Forkhead box protein P1 (Foxp1) in Mus musculus

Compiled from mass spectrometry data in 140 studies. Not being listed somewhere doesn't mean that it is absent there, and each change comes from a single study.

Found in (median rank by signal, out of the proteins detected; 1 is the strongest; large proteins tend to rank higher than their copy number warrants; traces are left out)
- primary neurons  rank 110 of 9200 (1 study)
- bone marrow pro/pre-B cells  rank 930 of 4200 (1 study)
- pre-B cells  rank 1000 of 3000 (2 studies, 800 to 1200)
- B cells  rank 1400 of 6000 (3 studies, 890 to 1500)
- activated B cells  rank 1700 of 7800 (2 studies, 1200 to 2100)
- hematopoietic progenitor cells  rank 1600 of 6600 (1 study)
- lung tumor  rank 1400 of 4400 (1 study)
- blood progenitor cells  rank 1900 of 8300 (1 study)
- CD8+ T cells  rank 1900 of 6600 (13 studies, middle half 1400 to 2200)
- spleen B cells  rank 1800 of 5900 (2 studies, 1600 to 2000)
- marginal zone B cells  rank 1600 of 4900 (1 study)
- splenic marginal zone B cells  rank 1600 of 4900 (1 study)
- spleen T cells  rank 1400 of 3300 (1 study)
- lymph node T cells  rank 2200 of 7000 (1 study)
- naive CD8+ T cells  rank 1800 of 4700 (2 studies, 1600 to 2000)
- CD4+ T cells  rank 2300 of 7100 (7 studies, 1700 to 2900)
- bone marrow inflammatory monocytes  rank 2200 of 6700 (1 study)
- Th17 cells  rank 2200 of 6000 (1 study)
- naive CD4+ T cells  rank 1600 of 3100 (1 study)
- AML cells  rank 2300 of 5600 (1 study)
- BMA3.1A7 cells  rank 2500 of 5500 (1 study)
- T-cell blasts  rank 2200 of 4100 (1 study)
- activated splenocytes  rank 2500 of 5000 (1 study)
- Hoxb8 progenitor cells  rank 2500 of 4800 (1 study)
- leukemia stem cells  rank 2800 of 6100 (2 studies, 1600 to 3900)
- colon (Mus musculus with Citrobacter rodentium)  rank 2500 of 4700 (1 study)
- Neuro-2a cells  rank 3100 of 7200 (2 studies, 2700 to 3500)
- preMegE bone marrow progenitors  rank 2400 of 4200 (1 study)
- tenocytes  rank 3000 of 6200 (1 study)
- natural killer cells  rank 2600 of 4600 (1 study)
- Ba/F3 cells  rank 2700 of 4900 (1 study)
- embryonic stem cells  rank 2700 of 5000 (4 studies, 2200 to 4300)
- embryonic fibroblasts  rank 3200 of 6800 (11 studies, middle half 2600 to 4300)
- peritoneal exudate cells  rank 2700 of 4700 (1 study)
- lineage-negative bone marrow cells  rank 2500 of 4000 (1 study)
- peritoneal mast cells  rank 2700 of 4700 (1 study)
- iKras PDAC cells  rank 2900 of 5100 (1 study)
- immortalized bone marrow-derived macrophages  rank 3100 of 5700 (2 studies, 1900 to 4200)
- fibroblasts  rank 3300 of 6400 (2 studies, 3100 to 3500)
- forebrain excitatory neurons  rank 2800 of 4700 (1 study)
- T cells  rank 3200 of 6100 (3 studies, 2700 to 3300)
- thymus  rank 3100 of 5700 (2 studies, 2300 to 3900)
- activated CD4+ T cells  rank 2900 of 4600 (2 studies, 2600 to 3200)
- preCFU-E bone marrow progenitors  rank 2800 of 4400 (1 study)
- spleen  rank 3800 of 7500 (9 studies, middle half 2200 to 4100)
- bone marrow monocytes  rank 2900 of 4200 (1 study)
- colon epithelial cells  rank 3800 of 7300 (2 studies, 3600 to 4000)
- cytotoxic T cells  rank 3600 of 6600 (5 studies, 2800 to 4200)
- pancreatic cancer cells  rank 3800 of 7100 (1 study)
- ML-1 cells  rank 3800 of 7000 (1 study)
- RAW264.7 cells  rank 3600 of 6200 (1 study)
- colon epithelium (Mus musculus with Citrobacter rodentium)  rank 3600 of 6300 (1 study)
- IMG microglial cells  rank 4000 of 7700 (2 studies, 3800 to 4200)
- ovary  rank 3800 of 6900 (2 studies, 3700 to 4000)
- cortical neurons  rank 4200 of 8600 (1 study)
- mast cells  rank 3800 of 6600 (1 study)
- somites  rank 4300 of 7500 (1 study)
- colon  rank 4900 of 9400 (2 studies)
- bEnd.3 cells  rank 3800 of 5600 (1 study)
- neural progenitor cells  rank 4100 of 6300 (1 study)
- Th2 cells  rank 4400 of 7200 (1 study)
- LM3 cells  rank 3900 of 5800 (1 study)
- J774A.1 cells  rank 4000 of 5900 (1 study)
- pancreatic islets  rank 4800 of 8500 (2 studies, 4400 to 5300)
- lung  rank 4900 of 8400 (5 studies, 2800 to 6400)
- lung fibroblasts  rank 4500 of 7100 (1 study)
- spermatogonia  rank 4600 of 7300 (1 study)
- microglia  rank 4500 of 7000 (3 studies, 4100 to 6700)
- C2C12 cells  rank 4700 of 7200 (1 study)
- embryo head  rank 4700 of 7400 (1 study)
- striatum  rank 5300 of 8800 (1 study)
- intestinal epithelial cells  rank 5000 of 7300 (1 study)
- B16-F10 cells  rank 5100 of 7400 (1 study)
- brain endothelial cells  rank 5000 of 7200 (1 study)
- anterior presomitic mesoderm  rank 5300 of 7500 (1 study)
- kidney glomerulus  rank 5700 of 8800 (1 study)
- liver  rank 6500 of 11000 (1 study)
- brain  rank 6700 of 10000 (2 studies, 6500 to 6900)
- kidney  rank 7400 of 11000 (1 study)

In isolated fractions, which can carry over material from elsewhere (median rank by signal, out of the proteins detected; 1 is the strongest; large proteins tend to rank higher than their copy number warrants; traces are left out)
- embryonic stem cells, nucleus  rank 500 of 3100 (1 study)
- embryonic stem cells, chromatin  rank 2200 of 7900 (1 study)

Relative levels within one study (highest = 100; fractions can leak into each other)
- fractions of neural stem cells: nucleus 100, whole 27, cytosol 4

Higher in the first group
- 48 h of epiblast-like cell induction vs untreated — mouse embryonic stem cells (E14TG2a) differentiated towards epiblast-like cells — quantified only in 48 h (n=4)
- LPS (24 h) vs untreated — immortalized mouse macrophages (wild type) — 1.9x (n=3)
- LPS (24 h) vs untreated, in MARCKS knockout cells — immortalized mouse macrophages with CRISPR MARCKS knockout — 2.9x (n=3)
- Foxn1 overexpression vs GFP control, both in normoxia — cultured mouse keratinocytes co-cultured with dermal fibroblasts — 4.3x
- 4 weeks vs 1 week of age — spleen of C57BL/6J mice — 1.7x (n=10)

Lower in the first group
- anti-CD40 + IL-4 (40 h) vs naive — B cells purified from lymph nodes of adult C57BL/6 mice — 1.6x (n=3)
- anti-IgM + anti-CD40 (40 h) vs naive — B cells purified from lymph nodes of adult C57BL/6 mice — 1.6x (n=3)
- anti-IgM + anti-CD40 + IL-4 (40 h) vs naive — B cells purified from lymph nodes of adult C57BL/6 mice — 1.6x (n=3)
- day 4 neutrophils vs day 0 progenitors, control cells — neutrophils differentiated from mouse Hoxb8 cells for 4 days vs mouse Hoxb8 cell-derived progenitors, before differentiation — 4.2x (n=3)
- AML1-ETO-driven vs MLL-AF9-driven leukemia — leukemia stem cell-enriched GFP+Kit+ bone marrow cells from mice transplanted with LSK cells transduced with an oncogene — 2x (n=4)
- imiquimod with vehicle gel vs vehicle gel only — back skin of adult mice — 2x (n=6)
- pathogenic Th2 (TSLP + anti-GITR) vs classical Th2 polarisation, in HDAC1 knockout cells — in vitro polarised CD4+ T cells from spleen and lymph nodes of mice — 2.3x (n=4)

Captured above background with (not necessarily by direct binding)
- SMNDC1 pull-down vs control pull-down — alpha-TC1.6 mouse pancreatic alpha cells — quantified only in SMNDC1 IP (n=2)
- Twinkle-K320E-APEX2 vs empty vector — APEX2 proximity-labelling streptavidin pull-downs from mouse C2C12 myoblasts — quantified only in K320E-APEX2 (n=3)

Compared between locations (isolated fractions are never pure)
- nucleus vs whole cell input — mouse neural stem cells — 3.7x higher (n=4)
- nucleus vs cytosol — mouse neural stem cells — 22x higher (n=4)
- TIS vs parental cell lysate — Mus musculus T-cell blasts — quantified only in CD4 T cells (n=3)
- exosomes vs parental cell lysate — Mus musculus T-cell blasts — 3.3x lower (n=3)
- thymus vs spleen — Mus musculus — 1.7x lower (n=3)

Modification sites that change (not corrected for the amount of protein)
- S653 phosphorylation (P58462): HBSS starvation (1 h) vs fed DMEM, in ULK1-re-expressing cells — ULK1/ULK2 double knockout mouse embryonic fibroblasts — 2.4x lower (n=5)